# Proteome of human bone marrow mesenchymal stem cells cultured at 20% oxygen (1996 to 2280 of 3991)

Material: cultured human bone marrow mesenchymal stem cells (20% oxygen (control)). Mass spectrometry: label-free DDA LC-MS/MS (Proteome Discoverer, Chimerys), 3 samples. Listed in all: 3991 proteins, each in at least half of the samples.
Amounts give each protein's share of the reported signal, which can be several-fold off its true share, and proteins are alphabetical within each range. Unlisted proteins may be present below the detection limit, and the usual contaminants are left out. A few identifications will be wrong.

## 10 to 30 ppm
  L-aminoadipate-semialdehyde dehydrogenase-phosphopantetheinyl transferase (AASDHPPT) [Q9NRN7]
  Peroxisomal acyl-coenzyme A oxidase 2 (ACOX2) [Q99424]
  Acireductone dioxygenase (ADI1) [Q9BV57]
  Axin interactor, dorsalization-associated protein (AIDA) [Q96BJ3]
  Aldo-keto reductase family 1 member C2 (AKR1C2) [P52895]
  Delta-aminolevulinic acid dehydratase (ALAD) [P13716]
  Rabankyrin-5 (ANKFY1) [Q9P2R3]
  Serine/threonine-protein phosphatase 6 regulatory ankyrin repeat subunit B (ANKRD44) [Q8N8A2]
  AP-3 complex subunit mu-1 (AP3M1) [Q9Y2T2]
  AP-3 complex subunit sigma-1 (AP3S1) [Q92572]
  DNA dC->dU-editing enzyme APOBEC-3C (APOBEC3C) [Q9NRW3]
  ADP-ribosylation factor 5 (ARF5) [P84085]
  Rho GTPase-activating protein 17 (ARHGAP17) [Q68EM7]
  Rho GTPase-activating protein 18 (ARHGAP18) [Q8N392]
  Rho guanine nucleotide exchange factor 1 (ARHGEF1) [Q92888]
  ADP-ribosylation factor-like protein 8B (ARL8B) [Q9NVJ2]
  Armadillo repeat-containing X-linked protein 3 (ARMCX3) [Q9UH62]
  Activating signal cointegrator 1 complex subunit 2 (ASCC2) [Q9H1I8]
  ATPase inhibitor, mitochondrial (ATP5IF1) [Q9UII2]
  V-type proton ATPase subunit S1 (ATP6AP1) [Q15904]
  Bisphosphoglycerate mutase (BPGM) [P07738]
  BRO1 domain-containing protein BROX (BROX) [Q5VW32]
  Glycoprotein-N-acetylgalactosamine 3-beta-galactosyltransferase 1 (C1GALT1) [Q9NS00]
  Calcium-binding protein 39 (CAB39) [Q9Y376]
  Adenylyl cyclase-associated protein 2 (CAP2) [P40123]
  Caspase-3 (CASP3) [P42574]
  Caspase-4 (CASP4) [P49662]
  Coiled-coil domain-containing protein 22 (CCDC22) [O60826]
  CCN family member 2 (CCN2) [P29279]
  CD109 antigen (CD109) [Q6YHK3]
  CD276 antigen (CD276) [Q5ZPR3]
  Leukocyte surface antigen CD47 (CD47) [Q08722]
  CUB domain-containing protein 1 (CDCP1) [Q9H5V8]
  Cadherin-2 (CDH2) [P19022]
  CDP-diacylglycerol--inositol 3-phosphatidyltransferase (CDIPT) [O14735]
  Cyclin-dependent kinase 1 (CDK1) [P06493]
  Cyclin-dependent kinase 5 (CDK5) [Q00535]
  Ceramide synthase 2 (CERS2) [Q96G23]
  Charged multivesicular body protein 1a (CHMP1A) [Q9HD42]
  Charged multivesicular body protein 6 (CHMP6) [Q96FZ7]
  Protein CIP2A (CIP2A) [Q8TCG1]
  Clustered mitochondria protein homolog (CLUH) [O75153]
  CCR4-NOT transcription complex subunit 3 (CNOT3) [O75175]
  Conserved oligomeric Golgi complex subunit 7 (COG7) [P83436]
  COP9 signalosome complex subunit 5 (COPS5) [Q92905]
  Crk-like protein (CRKL) [P46109]
  Cullin-4A (CUL4A) [Q13619]
  Cytochrome b5 (CYB5A) [P00167]
  NADH-cytochrome b5 reductase 1 (CYB5R1) [Q9UHQ9]
  Sterol 26-hydroxylase, mitochondrial (CYP27A1) [Q02318]
  CXXC motif containing zinc binding protein (CZIB) [Q9NWV4]
  Small ribosomal subunit protein mS29 (DAP3) [P51398]
  m7GpppX diphosphatase (DCPS) [Q96C86]
  DDRGK domain-containing protein 1 (DDRGK1) [Q96HY6]
  ATP-dependent RNA helicase DDX3Y (DDX3Y) [O15523]
  Deoxyribose-phosphate aldolase (DERA) [Q9Y315]
  Derlin-1 (DERL1) [Q9BUN8]
  DNA fragmentation factor subunit alpha (DFFA) [O00273]
  Dihydrofolate reductase (DHFR) [P00374]
  Dehydrogenase/reductase SDR family member 7 (DHRS7) [Q9Y394]
  Protein diaphanous homolog 1 (DIAPH1) [O60610]
  Exosome complex exonuclease RRP44 (DIS3) [Q9Y2L1]
  DnaJ homolog subfamily C member 16 (DNAJC16) [Q9Y2G8]
  Dedicator of cytokinesis protein 10 (DOCK10) [Q96BY6]
  Dipeptidyl peptidase 9 (DPP9) [Q86TI2]
  Dihydropyrimidine dehydrogenase [NADP(+)] (DPYD) [Q12882]
  Dynein light chain Tctex-type 1 (DYNLT1) [P63172]
  Nondiscriminating glutamyl-tRNA synthetase EARS2, mitochondrial (EARS2) [Q5JPH6]
  Histone-lysine N-methyltransferase EHMT1 (EHMT1) [Q9H9B1]
  Translation initiation factor eIF2B subunit epsilon (EIF2B5) [Q13144]
  Eukaryotic translation initiation factor 2D (EIF2D) [P41214]
  Eukaryotic translation initiation factor 2 subunit 2 (EIF2S2) [P20042]
  ER membrane protein complex subunit 2 (EMC2) [Q15006]
  Endoplasmic reticulum membrane protein complex subunit 7 (EMC7) [Q9NPA0]
  Epidermal growth factor receptor substrate 15-like 1 (EPS15L1) [Q9UBC2]
  Erbin (ERBIN) [Q96RT1]
  Exocyst complex component 1 (EXOC1) [Q9NV70]
  Oxaloacetate tautomerase FAHD1, mitochondrial (FAHD1) [Q6P587]
  Oxaloacetate tautomerase FAHD2A, mitochondrial (FAHD2A) [Q96GK7]
  Protein FAM98A (FAM98A) [Q8NCA5]
  Ubiquitin-like FUBI-ribosomal protein eS30 fusion protein (FAU) [P62861]
  Fibrillin-1 (FBN1) [P35555]
  F-box/WD repeat-containing protein 8 (FBXW8) [Q8N3Y1]
  Ferrochelatase, mitochondrial (FECH) [P22830]
  Fibroblast growth factor 2 (FGF2) [P09038]
  FH1/FH2 domain-containing protein 1 (FHOD1) [Q9Y613]
  Forkhead box protein K1 (FOXK1) [P85037]
  Glutamate--cysteine ligase regulatory subunit (GCLM) [P48507]
  Golgi-associated plant pathogenesis-related protein 1 (GLIPR2) [Q9H4G4]
  Guanine nucleotide-binding protein subunit alpha-13 (GNA13) [Q14344]
  Guanine nucleotide-binding protein G(i) subunit alpha-3 (GNAI3) [P08754]
  Guanine nucleotide-binding protein G(I)/G(S)/G(T) subunit beta-1 (GNB1) [P62873]
  Guanine nucleotide-binding protein-like 3 (GNL3) [Q9BVP2]
  Golgi SNAP receptor complex member 2 (GOSR2) [O14653]
  G-protein-signaling modulator 1 (GPSM1) [Q86YR5]
  Glutathione S-transferase Mu 3 (GSTM3) [P21266]
  Histone acetyltransferase type B catalytic subunit (HAT1) [O14929]
  Hepatoma-derived growth factor-related protein 2 (HDGFL2) [Q7Z4V5]
  High mobility group protein B3 (HMGB3) [O15347]
  Hippocalcin-like protein 1 (HPCAL1) [P37235]
  Basement membrane-specific heparan sulfate proteoglycan core protein (HSPG2) [P98160]
  Inositol monophosphatase 1 (IMPA1) [P29218]
  Ubiquitin-like protein ISG15 (ISG15) [P05161]
  Laminin subunit alpha-4 (LAMA4) [Q16363]
  Ragulator complex protein LAMTOR1 (LAMTOR1) [Q6IAA8]
  Ragulator complex protein LAMTOR3 (LAMTOR3) [Q9UHA4]
  La-related protein 4B (LARP4B) [Q92615]
  La-related protein 7 (LARP7) [Q4G0J3]
  Leucine carboxyl methyltransferase 1 (LCMT1) [Q9UIC8]
  LEM domain-containing protein 2 (LEMD2) [Q8NC56]
  Lethal(2) giant larvae protein homolog 1 (LLGL1) [Q15334]
  Endoplasmic reticulum junction formation protein lunapark (LNPK) [Q9C0E8]
  Leucine-rich repeat-containing protein 15 (LRRC15) [Q8TF66]
  Volume-regulated anion channel subunit LRRC8A (LRRC8A) [Q8IWT6]
  Leucine-rich repeat flightless-interacting protein 2 (LRRFIP2) [Q9Y608]
  U6 snRNA-associated Sm-like protein LSm3 (LSM3) [P62310]
  U6 snRNA-associated Sm-like protein LSm4 (LSM4) [Q9Y4Z0]
  U6 snRNA-associated Sm-like protein LSm8 (LSM8) [O95777]
  Latent-transforming growth factor beta-binding protein 2 (LTBP2) [Q14767]
  Putative RNA-binding protein Luc7-like 2 (LUC7L2) [Q9Y383]
  Luc7-like protein 3 (LUC7L3) [O95232]
  Melanoma-associated antigen D1 (MAGED1) [Q9Y5V3]
  Endoplasmic reticulum mannosyl-oligosaccharide 1,2-alpha-mannosidase (MAN1B1) [Q9UKM7]
  Microtubule-associated protein 1S (MAP1S) [Q66K74]
  Dual specificity mitogen-activated protein kinase kinase 3 (MAP2K3) [P46734]
  Mitogen-activated protein kinase 4 (MAPK4) [P31152]
  Malonyl-CoA-acyl carrier protein transacylase, mitochondrial (MCAT) [Q8IVS2]
  NADP-dependent malic enzyme (ME1) [P48163]
  Methionine aminopeptidase 1 (METAP1) [P53582]
  Methyltransferase-like 26 (METTL26) [Q96S19]
  [F-actin]-monooxygenase MICAL2 (MICAL2) [O94851]
  Multiple inositol polyphosphate phosphatase 1 (MINPP1) [Q9UNW1]
  E3 ubiquitin-protein ligase makorin-2 (MKRN2) [Q9H000]
  Corrinoid adenosyltransferase MMAB (MMAB) [Q96EY8]
  72 kDa type IV collagenase (MMP2) [P08253]
  Large ribosomal subunit protein uL1m (MRPL1) [Q9BYD6]
  Large ribosomal subunit protein mL38 (MRPL38) [Q96DV4]
  Large ribosomal subunit protein uL4m (MRPL4) [Q9BYD3]
  Large ribosomal subunit protein bL9m (MRPL9) [Q9BYD2]
  Small ribosomal subunit protein mS22 (MRPS22) [P82650]
  Mitochondrial carrier homolog 1 (MTCH1) [Q9NZJ7]
  Serine/threonine-protein kinase mTOR (MTOR) [P42345]
  Metaxin-1 (MTX1) [Q13505]
  Unconventional myosin-IXb (MYO9B) [Q13459]
  N-alpha-acetyltransferase 10 (NAA10) [P41227]
  N-alpha-acetyltransferase 20 (NAA20) [P61599]
  Alpha-N-acetylglucosaminidase (NAGLU) [P54802]
  Nuclear receptor coactivator 5 (NCOA5) [Q9HCD5]
  Protein NDRG1 (NDRG1) [Q92597]
  Protein NDRG3 (NDRG3) [Q9UGV2]
  NADH dehydrogenase [ubiquinone] 1 alpha subcomplex subunit 6 (NDUFA6) [P56556]
  NADH dehydrogenase [ubiquinone] 1 alpha subcomplex assembly factor 3 (NDUFAF3) [Q9BU61]
  NADH dehydrogenase [ubiquinone] iron-sulfur protein 8, mitochondrial (NDUFS8) [O00217]
  Negative elongation factor B (NELFB) [Q8WX92]
  Neudesin (NENF) [Q9UMX5]
  Protein NipSnap homolog 2 (NIPSNAP2) [O75323]
  Notchless protein homolog 1 (NLE1) [Q9NVX2]
  Neurogenic locus notch homolog protein 2 (NOTCH2) [Q04721]
  Probable aminopeptidase NPEPL1 (NPEPL1) [Q8NDH3]
  Neurotrimin (NTM) [Q9P121]
  Nuclear pore complex protein Nup133 (NUP133) [Q8WUM0]
  Nuclear pore complex protein Nup160 (NUP160) [Q12769]
  Nucleoporin NUP188 (NUP188) [Q5SRE5]
  Nucleoporin Nup37 (NUP37) [Q8NFH4]
  Nuclear pore complex protein Nup85 (NUP85) [Q9BW27]
  Optineurin (OPTN) [Q96CV9]
  OTU domain-containing protein 4 (OTUD4) [Q01804]
  Transmembrane prolyl 4-hydroxylase (P4HTM) [Q9NXG6]
  Pterin-4-alpha-carbinolamine dehydratase (PCBD1) [P61457]
  Phosphoenolpyruvate carboxykinase [GTP], mitochondrial (PCK2) [Q16822]
  Pyruvate dehydrogenase protein X component, mitochondrial (PDHX) [O00330]
  Peroxisomal membrane protein 11B (PEX11B) [O96011]
  Serine/threonine-protein phosphatase PGAM5, mitochondrial (PGAM5) [Q96HS1]
  Pleckstrin homology-like domain family B member 1 (PHLDB1) [Q86UU1]
  Phosphatidylinositol 4-kinase type 2-alpha (PI4K2A) [Q9BTU6]
  Piezo-type mechanosensitive ion channel component 1 (PIEZO1) [Q92508]
  Phosphatidylinositol 4-phosphate 5-kinase type-1 gamma (PIP5K1C) [O60331]
  Phosphatidylinositol transfer protein alpha isoform (PITPNA) [Q00169]
  Pyridoxal phosphate homeostasis protein (PLPBP) [O94903]
  Polymerase delta-interacting protein 2 (POLDIP2) [Q9Y2S7]
  DNA-directed RNA polymerase II subunit RPB3 (POLR2C) [P19387]
  Protein phosphatase 1 regulatory subunit 14B (PPP1R14B) [Q96C90]
  Serine/threonine-protein phosphatase 6 regulatory subunit 3 (PPP6R3) [Q5H9R7]
  Endothelial protein C receptor (PROCR) [Q9UNN8]
  PH and SEC7 domain-containing protein 3 (PSD3) [Q9NYI0]
  Prostacyclin synthase (PTGIS) [Q16647]
  Pumilio homolog 3 (PUM3) [Q15397]
  Paxillin (PXN) [P49023]
  Apoptosis-associated speck-like protein containing a CARD (PYCARD) [Q9ULZ3]
  Ras-related protein Rab-23 (RAB23) [Q9ULC3]
  Ras-related protein Rab-34 (RAB34) [Q9BZG1]
  Geranylgeranyl transferase type-2 subunit alpha (RABGGTA) [Q92696]
  Ras-related protein Ral-B (RALB) [P11234]
  Ras-associated and pleckstrin homology domains-containing protein 1 (RAPH1) [Q70E73]
  Histone-binding protein RBBP4 (RBBP4) [Q09028]
  RNA binding protein fox-1 homolog 2 (RBFOX2) [O43251]
  RNA-binding protein 10 (RBM10) [P98175]
  RNA-binding protein 25 (RBM25) [P49756]
  Transcription factor p65 (RELA) [Q04206]
  All-trans-retinol 13,14-reductase (RETSAT) [Q6NUM9]
  GTP-binding protein Rheb (RHEB) [Q15382]
  mRNA cap guanine-N(7) methyltransferase (RNMT) [O43148]
  Ribosomal protein uL24-like (RPL26L1) [Q9UNX3]
  Large ribosomal subunit protein eL39 (RPL39) [P62891]
  Ribonuclease P protein subunit p30 (RPP30) [P78346]
  Ribosomal protein eS27-like (RPS27L) [Q71UM5]
  Ribosomal protein S6 kinase alpha-3 (RPS6KA3) [P51812]
  Ras-related protein R-Ras2 (RRAS2) [P62070]
  RUN and FYVE domain-containing protein 2 (RUFY2) [Q8WXA3]
  Protein Smaug homolog 2 (SAMD4B) [Q5PRF9]
  Deoxynucleoside triphosphate triphosphohydrolase SAMHD1 (SAMHD1) [Q9Y3Z3]
  Protein SCO1 homolog, mitochondrial (SCO1) [O75880]
  Retinoid-inducible serine carboxypeptidase (SCPEP1) [Q9HB40]
  Stromal cell-derived factor 2 (SDF2) [Q99470]
  Protein transport protein Sec24B (SEC24B) [O95487]
  Septin-8 (SEPTIN8) [Q92599]
  Sphingosine-1-phosphate lyase 1 (SGPL1) [O95470]
  Signal-induced proliferation-associated 1-like protein 1 (SIPA1L1) [O43166]
  Urea transporter 1 (SLC14A1) [Q13336]
  Adenosine 3'-phospho 5'-phosphosulfate transporter 1 (SLC35B2) [Q8TB61]
  Beta-1-syntrophin (SNTB1) [Q13884]
  Sorting nexin-18 (SNX18) [Q96RF0]
  Sorting nexin-2 (SNX2) [O60749]
  Sorting nexin-5 (SNX5) [Q9Y5X3]
  Vinexin (SORBS3) [O60504]
  Nuclear autoantigen Sp-100 (SP100) [P23497]
  Signal peptidase complex subunit 1 (SPCS1) [Q9Y6A9]
  Serine palmitoyltransferase 2 (SPTLC2) [O15270]
  SLIT-ROBO Rho GTPase-activating protein 2 (SRGAP2) [O75044]
  Signal recognition particle 9 kDa protein (SRP9) [P49458]
  Signal transducing adapter molecule 2 (STAM2) [O75886]
  Striatin-3 (STRN3) [Q13033]
  Syntaxin-binding protein 1 (STXBP1) [P61764]
  Supervillin (SVIL) [O95425]
  Synaptojanin-2 (SYNJ2) [O15056]
  TGF-beta-activated kinase 1 and MAP3K7-binding protein 1 (TAB1) [Q15750]
  tRNA (guanosine(18)-2'-O)-methyltransferase TARBP1 (TARBP1) [Q13395]
  Serine/threonine-protein kinase TBK1 (TBK1) [Q9UHD2]
  FAST kinase domain-containing protein 4 (TBRG4) [Q969Z0]
  Telomere length regulation protein TEL2 homolog (TELO2) [Q9Y4R8]
  Thymocyte nuclear protein 1 (THYN1) [Q9P016]
  Fructose-2,6-bisphosphatase TIGAR (TIGAR) [Q9NQ88]
  Thymidine kinase 2, mitochondrial (TK2) [O00142]
  Bax inhibitor 1 (TMBIM6) [P55061]
  Transmembrane emp24 domain-containing protein 1 (TMED1) [Q13445]
  Cell cycle control protein 50A (TMEM30A) [Q9NV96]
  Protein O-mannosyl-transferase TMTC3 (TMTC3) [Q6ZXV5]
  Tenascin (TNC) [P24821]
  Torsin-1B (TOR1B) [O14657]
  Apoptosis-stimulating of p53 protein 2 (TP53BP2) [Q13625]
  Transformer-2 protein homolog alpha (TRA2A) [Q13595]
  Translocating chain-associated membrane protein 1 (TRAM1) [Q15629]
  E3 ubiquitin/ISG15 ligase TRIM25 (TRIM25) [Q14258]
  Thyroid receptor-interacting protein 11 (TRIP11) [Q15643]
  tRNA methyltransferase 10 homolog C (TRMT10C) [Q7L0Y3]
  tRNA-splicing endonuclease subunit Sen34 (TSEN34) [Q9BSV6]
  TELO2-interacting protein 1 homolog (TTI1) [O43156]
  Gamma-tubulin complex component 3 (TUBGCP3) [Q96CW5]
  Ubiquitin-like modifier-activating enzyme 5 (UBA5) [Q9GZZ9]
  Ubiquitin-associated and SH3 domain-containing protein B (UBASH3B) [Q8TF42]
  Ubiquitin-conjugating enzyme E2 variant 2 (UBE2V2) [Q15819]
  Ubiquilin-2 (UBQLN2) [Q9UHD9]
  Ubiquitin carboxyl-terminal hydrolase isozyme L5 (UCHL5) [Q9Y5K5]
  Cytochrome b-c1 complex subunit 7 (UQCRB) [P14927]
  Cytochrome b-c1 complex subunit Rieske, mitochondrial (UQCRFS1) [P47985]
  Nucleolar pre-ribosomal-associated protein 1 (URB1) [O60287]
  Ubiquitin carboxyl-terminal hydrolase 10 (USP10) [Q14694]
  Ubiquitin carboxyl-terminal hydrolase 24 (USP24) [Q9UPU5]
  Ubiquitin carboxyl-terminal hydrolase 47 (USP47) [Q96K76]
  Vacuolar protein sorting-associated protein 18 homolog (VPS18) [Q9P253]
  Vacuolar protein sorting-associated protein 33A (VPS33A) [Q96AX1]
  VPS35 endosomal protein-sorting factor-like (VPS35L) [Q7Z3J2]
  Vacuolar protein sorting-associated protein 45 (VPS45) [Q9NRW7]
  Vacuolar protein sorting-associated protein 51 homolog (VPS51) [Q9UID3]
  WD repeat-containing protein 11 (WDR11) [Q9BZH6]
  WD repeat-containing protein 18 (WDR18) [Q9BV38]
  Methylosome protein WDR77 (WDR77) [Q9BQA1]
  Wolframin (WFS1) [O76024]
  Exportin-5 (XPO5) [Q9HAV4]
  Tyrosine--tRNA ligase, mitochondrial (YARS2) [Q9Y2Z4]
  Protein YIF1B (YIF1B) [Q5BJH7]
  Synaptobrevin homolog YKT6 (YKT6) [O15498]
  YTH domain-containing protein 1 (YTHDC1) [Q96MU7]
  Zinc finger TRAF-type-containing protein 1 (ZFTRAF1) [P0DTL6]
  Centromere/kinetochore protein zw10 homolog (ZW10) [O43264]